Title: Mus musculus Esterase OVCA2 (Ovca2)

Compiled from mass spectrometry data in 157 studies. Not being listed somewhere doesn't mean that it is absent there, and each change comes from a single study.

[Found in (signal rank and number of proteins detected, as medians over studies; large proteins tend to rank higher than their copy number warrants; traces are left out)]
* primary myoblasts [#1100 of 6000 (1 study)]
* hepatoma cells [#1800 of 8600 (1 study)]
* spinal cord stem cell cultures [#1800 of 7700 (1 study)]
* paw skin [#1800 of 6900 (2 studies, 840 to 2700)]
* small cell lung cancer cells [#1800 of 5700 (1 study)]
* Hepa 1-6 cells [#1900 of 6100 (2 studies, 1100 to 2800)]
* fetal liver HSPCs [#1600 of 3800 (1 study)]
* CD8+ T cells [#2600 of 6700 (7 studies, 2400 to 3300)]
* pancreatic epithelial cells [#2300 of 5400 (1 study)]
* CD4+ T cells [#2400 of 5900 (4 studies, 1900 to 3300)]
* IMG microglial cells [#2900 of 8100 (1 study)]
* glomerulus [#2800 of 7400 (2 studies, 1600 to 4000)]
* testis [#3100 of 8400 (3 studies, 1800 to 3600)]
* ovary [#3100 of 7900 (1 study)]
* neuroblastoma tumor [#3200 of 8200 (2 studies, 2700 to 3600)]
* cultured microglia [#3000 of 7000 (1 study)]
* T-cell blasts [#2300 of 4100 (1 study)]
* naive CD4+ T cells [#2200 of 3800 (2 studies, 1600 to 2900)]
* iKras PDAC cells [#2600 of 5100 (1 study)]
* podocytes [#3200 of 7400 (1 study)]
* bone marrow-derived macrophages [#3000 of 6400 (2 studies, 2800 to 3100)]
* NIH-3T3 cells [#3100 of 6800 (1 study)]
* kidney glomerulus [#3600 of 8800 (1 study)]
* pancreatic cancer cells [#3200 of 7100 (1 study)]
* MIN6 cells [#3500 of 8300 (1 study)]
* small intestine [#3300 of 6900 (1 study)]
* Ba/F3 cells [#2900 of 5300 (2 studies, 2400 to 3400)]
* embryonic stem cells [#3000 of 5700 (11 studies, middle half 2600 to 3600)]
* somites [#3500 of 7500 (1 study)]
* γδT17 cells [#3200 of 6100 (1 study)]
* pancreatic islets [#3800 of 8400 (3 studies, 3200 to 4000)]
* RAW264.7 cells [#3200 of 5700 (2 studies, 2300 to 4100)]
* anterior presomitic mesoderm [#3600 of 7500 (1 study)]
* BV-2 cells [#3300 of 6200 (3 studies, 3000 to 3400)]
* embryonic fibroblasts [#3500 of 6900 (12 studies, middle half 3000 to 4000)]
* spinal cord neural stem cells [#3100 of 5400 (1 study)]
* LM3 cells [#3200 of 5800 (1 study)]
* colon [#4000 of 8800 (3 studies, 3800 to 5800)]
* activated CD4+ T cells [#2900 of 4600 (2 studies, 2900 to 3000)]
* retinal progenitor cells [#3000 of 4700 (1 study)]
* spleen [#3900 of 8200 (6 studies, 2500 to 5900)]
* kidney [#3500 of 6700 (5 studies, 3300 to 4500)]
* posterior presomitic mesoderm [#3800 of 7400 (1 study)]
* C2C12 myotubes [#3200 of 5300 (2 studies, 1500 to 4800)]
* bone marrow [#3800 of 7600 (2 studies, 2700 to 4900)]
* gastruloids [#3100 of 5000 (1 study)]
* large intestine [#3800 of 7300 (1 study)]
* Paneth cells (Mus musculus with Salmonella enterica) [#3000 of 4600 (1 study)]
* MEF cells [#3200 of 5100 (1 study)]
* microglia [#3800 of 7000 (3 studies, 3200 to 3900)]
* gonadal adipose tissue [#3600 of 6400 (1 study)]
* pancreatic cancer organoids [#3200 of 5100 (1 study)]
* mini-oocytes [#3500 of 6000 (1 study)]
* hematopoietic progenitor cells [#3700 of 6600 (1 study)]
* adipose tissue [#3700 of 6500 (1 study)]
* liver [#3800 of 6900 (10 studies, middle half 3400 to 3900)]
* head [#3500 of 5800 (1 study)]
* mast cells [#3800 of 6600 (1 study)]
* cortex [#3800 of 6700 (1 study)]
* Paneth cells [#3200 of 4600 (1 study)]
* hippocampus [#4000 of 6800 (3 studies, 3900 to 4600)]
* C2C12 cells [#3800 of 6100 (2 studies, 3000 to 4600)]
* muscle stem cells [#4000 of 6900 (1 study)]
* dorsal root ganglion [#4600 of 8800 (2 studies, 4200 to 5000)]
* sciatic nerve [#4000 of 6800 (2 studies, 3900 to 4200)]
* E0771 cells [#3800 of 6000 (1 study)]
* retina [#3700 of 5800 (1 study)]
* spermatogonia [#3800 of 5900 (2 studies, 3000 to 4600)]
* B16-F10 cells [#4200 of 7400 (1 study)]
* epididymal white adipose tissue [#4100 of 6700 (2 studies, 3700 to 4400)]
* blood myeloid cells [#3800 of 6000 (1 study)]
* embryo [#3800 of 5700 (1 study)]
* T cells [#4300 of 7400 (1 study)]
* lung [#4400 of 7700 (6 studies, 2400 to 6000)]
* thymus [#4500 of 7900 (2 studies, 4400 to 4500)]
* activated B cells [#4500 of 7800 (2 studies, 4200 to 4700)]
* cytotoxic T cells [#4100 of 6700 (4 studies, 3800 to 4500)]
* mIMCD3 cells [#3700 of 5400 (1 study)]
* B cells [#4200 of 7000 (2 studies, 4100 to 4400)]
* stomach [#4500 of 7700 (3 studies, 3900 to 4600)]
* blood progenitor cells [#4700 of 8300 (1 study)]
* subcutaneous white adipose tissue [#4300 of 7100 (2 studies, 3700 to 5000)]
* spinal cord macrophages [#4800 of 8400 (1 study)]
* glomeruli [#5300 of 9700 (1 study)]
* hippocampal neurons [#4600 of 7300 (2 studies, 4300 to 4900)]
* round spermatids [#4500 of 7000 (1 study)]
* cerebral cortex [#4600 of 7000 (1 study)]
* gonadal white adipocytes [#4800 of 7600 (1 study)]
* spermatocytes [#4600 of 7000 (1 study)]

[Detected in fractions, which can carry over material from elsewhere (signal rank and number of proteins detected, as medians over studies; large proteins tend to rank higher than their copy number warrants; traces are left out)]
* bone marrow, cytoplasm [#2200 of 7300 (1 study)]
* brain microvessels, microvascular fragments [#2700 of 9100 (1 study)]

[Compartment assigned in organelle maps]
* cytoplasm [liver]

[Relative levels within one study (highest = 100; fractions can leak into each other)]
* spleen 100, bone marrow 89, subcutaneous white adipose tissue 66, liver 63, down to brain 25
* paw skin 100, dorsal root ganglion 11, sciatic nerve 10, dorsal spinal cord 7
* fractions of neural stem cells: cytosol 100, whole 46, nucleus 31
* fractions of 4T1 cells: motile vesicles 100, blebbisomes 34, large extracellular vesicles 21, small extracellular vesicles 21, down to 2800 g pellet 8

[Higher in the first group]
* splenic follicular B cells from mice, sorted and activated in culture with anti-IgM and IL-4 for 24 h; Myc knockout vs control: 1.6x (n=3)
* CD19+ B cells sorted from lymph nodes of adult C57BL/6 mice; LPS and IL-4 (24 h) vs naive: 1.7x (n=3)
* mouse embryonic stem cell-derived gastruloids; 72 h vs 0 h: 1.5x (n=3)
* mouse embryonic stem cell-derived gastruloids; 120 h vs 0 h: 1.7x (n=3)
* immortalized bone-marrow-derived macrophages from mice; Pam3CSK4 priming then transfected Kdo2-lipid A vs untreated: 2x (n=3)
* kidney of adult male C57BL/6 mice; sepsis-associated acute kidney injury vs sepsis without kidney injury, both 24 h after LPS: 1.5x (n=6)
* liver of mice; liver-specific Lonp1 knockout vs wild type: 3x (n=3)
* cytoplasmic fraction of livers from 3-month-old C57BL/6 mice; hepatocyte-specific Atg7 knockout vs control: 9x
* quiescent primary lung fibroblasts from mice, grown to confluence in culture; 32 °C vs 37 °C, both in 350 mOsm/l medium: 1.3x (n=2)
* mouse macrophages in culture; Neisseria OMVs (50 µg/mL, 24 h) vs PBS: 1.7x (n=3)
* NIH3T3 mouse fibroblast stable clones expressing human Erk1; Erk1 R84H vs wild-type Erk1, day 3: 3.3x (n=3)
* sorted male germ cells from mouse testis; round spermatids vs late diplotene spermatocytes: 4x (n=3)

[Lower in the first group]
* primary B cells from mouse lymph nodes, activated in culture; rapamycin vs no rapamycin, both with anti-IgM + anti-CD40 + IL-4: 1.8x (n=3)
* single pre-implantation mouse embryos; mTOR inhibitor (5 days) vs normal E4.5: quantified only in E4.5 normal (n=4)
* brain of C57BL/6J mice; 4 weeks vs 1 week of age: 1.9x (n=9)
* brown adipose tissue of adult male C57BL/6J mice; diet-induced obesity (high-fat diet) vs normal chow control: quantified only in chow control (n=6)
* mouse embryonic fibroblasts and early iPSC colonies during reprogramming with Yamanaka factors; CYLD-deficient vs wild-type, day 4 of reprogramming: quantified only in WT day 4 (n=3)
* hippocampus of mice; Nrf2 knockout vs wild type: 1.8x (n=6)
* kidney of C57BL/6J mice; 4 weeks vs 1 week of age: 1.5x (n=10)
* sorted blood reticulocytes of mice; Ube2h conditional knockout (Vav1-Cre) vs wild type: 1.5x (n=3)
* sorted male germ cells from mouse testis; zygotene vs leptotene spermatocytes: 2.7x (n=3)

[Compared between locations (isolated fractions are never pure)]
* extracellular vesicles from mouse 4T1 breast cancer cells; MoVes vs small EVs: 5.3x higher (n=3)
* extracellular vesicles from mouse 4T1 breast cancer cells; MoVes vs large EVs: 4x higher (n=3)
* mouse neural stem cells; nucleus vs cytosol: 3.2x lower (n=4)